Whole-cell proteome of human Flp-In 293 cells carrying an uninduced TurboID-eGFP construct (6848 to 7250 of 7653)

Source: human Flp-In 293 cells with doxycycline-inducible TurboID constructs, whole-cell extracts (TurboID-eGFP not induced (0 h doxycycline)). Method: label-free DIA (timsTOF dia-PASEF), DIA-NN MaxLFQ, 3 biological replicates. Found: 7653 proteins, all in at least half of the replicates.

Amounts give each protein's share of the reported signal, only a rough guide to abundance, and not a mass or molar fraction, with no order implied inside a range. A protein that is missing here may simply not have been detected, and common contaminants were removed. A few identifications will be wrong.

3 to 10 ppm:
• ABCB7
• ABHD6
• ABRAXAS1
• ACD
• ADAM15
• ADCY9
• ADGRG6
• AEN
• AGPAT3
• ALG9
• ALKBH1
• ANAPC13
• ANGEL1
• AP3B2
• AP5Z1
• APH1A
• ARHGAP26
• ARHGAP39
• ARSK
• ASB1
• ASB8
• ASH1L
• ATF2
• ATG12
• ATG4A
• ATP2B4
• ATP8A1
• ATRAID
• AUTS2
• B4GALT4
• B4GALT7
• BACH1
• BCAM
• BCL2L12
• BEND7
• BET1L
• BLTP2
• BMP10
• BMPR2
• BRF1
• BRWD1
• C1GALT1
• C5orf34
• CAMLG
• CARD8
• CBX6
• CCND2
• CCT6B
• CD58
• CDC25A
• CDC42EP3
• CDK17
• CDO1
• CDR2L
• CELSR1
• CENPL
• CEP104
• CEP120
• CEP20
• CEP72
• CEP89
• CEP95
• CERS6
• CHD6
• CHPF
• CHSY1
• CHTF8
• CLEC16A
• CLN6
• CLUAP1
• CNNM2
• CNTLN
• CNTROB
• CPNE2
• CREB5
• CSGALNACT2
• CYB5D2
• CYBA
• CYP4X1
• DCAF4
• DENND10
• DENND1A
• DENND2B
• DENND4B
• DEPDC1
• DGCR2
• DGLUCY
• DHODH
• DHRS13
• DIRAS1
• DMTN
• DNAJC16
• DOCK6
• DOP1A
• DPY19L1
• DYNLT3
• EEPD1
• EFNB3
• EGFR
• ELK1
• ELL2
• ELMO1
• EME1
• ENOX2
• EPB41L4B
• ERBB2
• ERCC5
• ERF
• EXO1
• EXT1
• FADS2
• FAM114A1
• FAM135A
• FAM185A
• FAM234A
• FAM83G
• FANCB
• FBLIM1
• FBXL15
• FBXL6
• FBXO33
• FEM1C
• FIZ1
• FN1
• FOXP2
• GAS2L3
• GATAD1
• GET1
• GFOD1
• GLIPR2
• GNAO1
• GNAZ
• GORASP1
• GPAT3
• GPC1
• GPD1
• GREB1L
• GSDME
• GTF2IRD1
• GTF3C6
• HACE1
• HAPSTR1
• HASPIN
• HDAC7
• HOXC13
• HOXD13
• HPS4
• HSF2
• HYI
• IFFO1
• IFI35
• IFT70B
• IGFBP2
• ITGA1
• ITGB1BP1
• ITPRIP
• JCAD
• JUNB
• KHNYN
• KIAA0586
• KIAA1586
• KIF13A
• KIF18A
• KIF5A
• KIT
• KRAS
• KRIT1
• LAMB2
• LBH
• LEF1
• LIFR
• LIMK2
• LPCAT2
• LPIN2
• LRCH4
• LRFN3
• LRP8
• MACIR
• MAGED4
• MAML1
• MANBA
• MAP2K5
• MAP3K1
• MAP3K21
• MAP3K5
• MAPK11
• MAST2
• MBD4
• MEF2C
• MEX3B
• MEX3D
• MFSD8
• MKKS
• MLLT10
• MLLT3
• MLYCD
• MNT
• MON1A
• MON1B
• MPLKIP
• MRM1
• MRM2
• MSANTD2
• MSL2
• MSL3
• MTFMT
• MTNAP1
• MTRF1L
• MUL1
• MYADM
• NAGPA
• NEK2
• NEMP1
• NETO2
• NLRX1
• NOL3
• NPHP3
• NRP2
• NUDT8
• NXT2
• OPA3
• OSBPL10
• PALM
• PANX1
• PAQR3
• PAX6
• PBX3
• PDE4D
• PDE8A
• PDSS1
• PEX10
• PGM5
• PGPEP1
• PHC1
• PHF12
• PICK1
• PIGO
• PIK3AP1
• PIK3C2B
• PITPNC1
• PKMYT1
• PLCD3
• PLD1
• PLD2
• PNPLA6
• POM121C
• PPDPF
• PPP1R11
• PPP1R12B
• PPP1R35
• PPTC7
• PRKAB2
• PRNP
• PRR11
• PRXL2A
• PSD3
• PTPRU
• PXDN
• QPCT
• QPCTL
• QSOX1
• R3HDM4
• RAB39B
• RAB3A
• RAB43
• RAD54L
• RASSF7
• RBL1
• RBPMS2
• RCBTB1
• RELT
• RFWD3
• RHOU
• RILPL2
• RIMKLB
• RMI1
• RNASEH1
• RNF216
• RNF6
• ROR2
• RP9
• RPGR
• RPS6KA4
• RRAS
• RSPRY1
• RWDD2B
• RXRA
• SALL1
• SASH1
• SBF2
• SCAND1
• SDC2
• SDK1
• SDK2
• SEC11C
• SELENOS
• SENP5
• SENP7
• SERAC1
• SERGEF
• SERPINB7
• SESN3
• SFMBT1
• SFMBT2
• SFN
• SFR1
• SGSH
• SH3D19
• SHB
• SHROOM3
• SIGMAR1
• SLC12A4
• SLC12A6
• SLC20A2
• SLC23A2
• SLC25A19
• SLC25A22
• SLC39A7
• SLC6A8
• SLFN5
• SLX4
• SNRK
• SNRNP35
• SNX33
• SOCS2
• SORBS2
• SP3
• SPICE1
• SPRY1
• SPRY4
• SREBF2
• SS18L1
• STON1
• STRIP2
• STYX
• SUN2
• SYN2
• TACC2
• TADA2A
• TAF1C
• TANK
• TAP1
• TASP1
• TBC1D20
• TCEANC2
• TCTN3
• TEAD4
• TEPSIN
• TERF1
• TFPT
• TGFB1I1
• TGOLN2
• TIMM17B
• TIMM21
• TIMM22
• TIMMDC1
• TMEM131
• TMEM135
• TMEM201
• TMEM209
• TMEM222
• TMEM41B
• TMPPE
• TP53I3
• TP73
• TPM2
• TRAF5
• TRDMT1
• TRIM3
• TRIM37
• TRIM38
• TRMT44
• TTC8
• TUFT1
• TYW1
• TYW5
• UBE2J1
• UBE2Q2
• UBOX5
• ULBP3
• USP40
• USP54
• UST
• VMP1
• VPS54
• WHAMM
• WIPF1
• WNT5A
• ZBTB24
• ZBTB40
• ZCCHC12
• ZDHHC12
• ZFP64
• ZHX3
• ZKSCAN8
• ZMAT5
• ZNF195
• ZNF316
• ZNF48
• ZNF597
• ZNF627
• ZNF654
• ZNF800